Title: Gabarap Gamma-aminobutyric acid receptor-associated protein, Mus musculus

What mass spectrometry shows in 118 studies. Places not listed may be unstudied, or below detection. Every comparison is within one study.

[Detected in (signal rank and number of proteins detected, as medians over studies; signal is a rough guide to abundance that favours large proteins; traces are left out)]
- spinal cord stem cell cultures [#680 of 7700 (1 study)]
- cultured microglia [#1200 of 7000 (1 study)]
- bone marrow inflammatory monocytes [#1500 of 6700 (1 study)]
- small cell lung cancer cells [#1400 of 5700 (1 study)]
- BV-2 cells [#1700 of 7100 (2 studies, 1300 to 2100)]
- bone marrow neutrophils [#1200 of 3400 (1 study)]
- alveolar macrophages [#1400 of 4000 (1 study)]
- Hepa 1-6 cells [#2000 of 7800 (1 study)]
- muscle-tendon junction [#1400 of 3400 (1 study)]
- bone marrow-derived dendritic cells (Mus musculus with Murine coronavirus) [#1300 of 2600 (1 study)]
- bone marrow-derived dendritic cells [#1300 of 2600 (1 study)]
- blood basophils [#1600 of 3700 (1 study)]
- pancreas [#2000 of 5300 (2 studies, 1800 to 2200)]
- CD4+ T cells [#2500 of 7400 (3 studies, 2200 to 2500)]
- tendon [#1800 of 3600 (1 study)]
- NIH-3T3 cells [#2100 of 4800 (2 studies, 1900 to 2300)]
- RAW264.7 cells [#1800 of 3800 (2 studies, 630 to 3100)]
- fibroblasts [#2700 of 7900 (1 study)]
- natural killer cells [#2100 of 4600 (1 study)]
- pulmonary artery smooth muscle cells [#1400 of 2200 (1 study)]
- lung neutrophils [#1900 of 3800 (1 study)]
- IMG microglial cells [#2800 of 7700 (2 studies, 2300 to 3300)]
- embryonic cerebral cortex [#2300 of 5300 (1 study)]
- cultured hippocampal neurons [#2300 of 4400 (1 study)]
- thoracic aorta [#3100 of 7900 (1 study)]
- bone marrow-derived macrophages [#2800 of 6300 (4 studies, 1200 to 4000)]
- hippocampus [#3000 of 7000 (6 studies, 2600 to 4700)]
- ovary [#3300 of 7900 (1 study)]
- pancreatic islets [#3400 of 8500 (2 studies, 3000 to 3800)]
- sciatic nerve [#2700 of 5100 (2 studies, 2000 to 3400)]
- glomerulus [#3000 of 6300 (1 study)]
- microglia [#3200 of 6500 (4 studies, 2300 to 5400)]
- visceral adipose tissue [#3800 of 8700 (1 study)]
- liver [#3300 of 6400 (17 studies, middle half 2200 to 3800)]
- epididymal white adipose tissue [#3100 of 5500 (4 studies, 1600 to 4100)]
- diaphragm [#3300 of 6100 (1 study)]
- brain [#3400 of 6600 (5 studies, 2700 to 4300)]
- cecum [#2700 of 4200 (1 study)]
- primary neurons [#4000 of 9200 (1 study)]
- cortical cultures [#2700 of 4200 (1 study)]
- B16-F10 cells [#3700 of 7400 (1 study)]
- cancer-associated fibroblasts [#3200 of 5500 (1 study)]
- cortical cultures (Mus musculus with Human alphaherpesvirus 1) [#2800 of 4100 (1 study)]
- spleen [#4000 of 8200 (4 studies, 2000 to 5700)]
- stomach [#4000 of 8000 (2 studies, 3600 to 4300)]
- subcutaneous white adipose tissue [#3700 of 6900 (2 studies, 3000 to 4500)]
- testis [#3800 of 7200 (4 studies, 2800 to 5600)]
- kidney [#3700 of 6600 (3 studies, 2900 to 4200)]
- CD8 T cells [#3700 of 6600 (3 studies, 2100 to 4500)]
- tenocytes [#3600 of 6200 (1 study)]
- embryonic fibroblasts [#3800 of 6900 (6 studies, 1900 to 5500)]
- primary myoblasts [#3600 of 6000 (1 study)]
- spinal cord neural stem cells [#3400 of 5400 (1 study)]
- lung [#4100 of 7500 (4 studies, 2300 to 5800)]
- intestine [#4300 of 8000 (1 study)]
- subcutaneous adipose tissue [#4600 of 8700 (1 study)]
- anterior presomitic mesoderm [#4300 of 7500 (1 study)]
- brown adipose tissue [#4200 of 7000 (2 studies, 4100 to 4200)]
- colon [#4200 of 7000 (2 studies, 2100 to 6200)]
- small intestine [#4200 of 6900 (1 study)]
- posterior presomitic mesoderm [#4400 of 7400 (1 study)]
- preosteoclasts [#3900 of 5600 (1 study)]
- brain endothelial cells [#4600 of 7200 (1 study)]
- colon epithelial cells [#4600 of 6800 (1 study)]
- somites [#4900 of 7500 (1 study)]
- intestinal epithelial cells [#4900 of 7300 (1 study)]
- Th2 cells [#4800 of 7100 (1 study)]
- blood progenitor cells [#5600 of 8300 (1 study)]

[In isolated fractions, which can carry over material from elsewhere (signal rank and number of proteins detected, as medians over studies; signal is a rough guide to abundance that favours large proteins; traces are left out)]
- GT1-7 cells, light organelle pellet [#940 of 3500 (1 study)]
- striatum, synaptosomes [#1800 of 7800 (1 study)]
- bone marrow, membranes [#2500 of 8500 (1 study)]

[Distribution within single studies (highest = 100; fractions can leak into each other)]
- liver 100, brain 56, kidney 54

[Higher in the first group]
- primary CD4+ T cells from mice transduced with a Foxk1 vector vs primary CD4+ T cells from mice transduced with an empty vector | FOXK1 overexpression vs empty vector, both activated with CD3/CD28 for 48 h | 1.6× (n=4)
- mouse Hepa1-6 hepatoma cells | 6-AN/Cys@ZIF-8 (24 h) vs untreated | 1.5× (n=4)
- J774.2 mouse macrophage cells | Mycobacterium tuberculosis infection (MOI 5, 24 h) vs uninfected | 1.8× (n=3)
- kidney of male mice | ischemia-reperfusion injury vs sham, both on control diet | 1.6× (n=3)
- cultured primary mouse mast cells | IL-4 and IL-33 vs untreated | quantified only in IL-4 + IL-33 (n=4)
- cultured primary mouse mast cells | IgE, IL-4 and IL-33 vs untreated | quantified only in IgE + IL-4 + IL-33 (n=4)
- matrix vesicles isolated from extracellular matrix of MC3T3-E1 mouse osteoblast cultures | day 21 vs day 7 of osteogenic differentiation | 2.3× (n=3)
- islets of Langerhans from young adult mice | beta-cell Atg7 knockout vs littermate control | 1.6× (n=3)
- visceral white adipose tissue of adult male C57BL/6 mice | high-fat diet vs control diet | quantified only in HFD (n=6)

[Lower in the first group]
- primary B cells from mouse lymph nodes | activated vs naive | quantified only in Naive (n=3)
- mouse embryonic fibroblasts and early iPSC colonies during reprogramming with Yamanaka factors | CYLD-deficient vs wild-type, day 3 of reprogramming | 1.7× (n=3)
- mouse embryonic fibroblasts and early iPSC colonies during reprogramming with Yamanaka factors | CYLD-deficient vs wild-type, day 4 of reprogramming | 1.8× (n=3)
- mouse embryonic fibroblasts and early iPSC colonies during reprogramming with Yamanaka factors | day 3 vs day 0 of reprogramming, wild-type | 1.6× (n=3)
- mouse embryonic fibroblasts and early iPSC colonies during reprogramming with Yamanaka factors | day 3 vs day 0 of reprogramming, CYLD-deficient | 2.4× (n=3)
- liver of male C57BL/6 mice | NPLC0393 vs no NPLC0393, both with CCl4 | 1.5× (n=3)
- mouse NIH-3T3 fibroblasts | valinomycin vs vehicle | 1.6× (n=3)

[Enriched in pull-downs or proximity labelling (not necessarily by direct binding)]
- anti-FLAG pull-downs from Atg7 knockout mouse embryonic fibroblasts | ATG7(1) pull-down vs empty vector pull-down | quantified only in ATG7(1) bait (n=3)
- anti-HA pull-downs from immortalized mouse embryonic fibroblasts | LysoTag lysosome IP vs mock IP, wild-type VPS35 | 14× (n=6)
- anti-HA pull-downs from immortalized mouse embryonic fibroblasts | LysoTag lysosome IP vs mock IP, VPS35 D620N | 26× (n=6)
- anti-HA pull-downs from homozygous VPS35 D620N knock-in mouse embryonic fibroblasts | LysoTag lysosome IP vs mock IP | 6.7× (n=6)
- anti-HA lysosome immunoprecipitates from mouse Neuro-2a neuroblastoma cells | TMEM192-3xHA anti-HA LysoIP vs untagged background, cells without human APOE | 46× (n=3)
- anti-HA lysosome immunoprecipitates from mouse Neuro-2a neuroblastoma cells | TMEM192-3xHA anti-HA LysoIP vs untagged background, cells expressing human APOE3 | 28× (n=3)
- anti-HA lysosome immunoprecipitates from mouse Neuro-2a neuroblastoma cells | TMEM192-3xHA anti-HA LysoIP vs untagged background, cells expressing human APOE4 | 20× (n=3)

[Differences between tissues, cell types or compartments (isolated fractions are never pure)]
- Mus musculus nuclear extract | kidney vs liver, ZT7 | 2× lower (n=3)
- Mus musculus | liver vs brain | 1.8× higher (n=2)
- mouse neural stem cells | nucleus vs cytosol | 1.7× lower (n=4)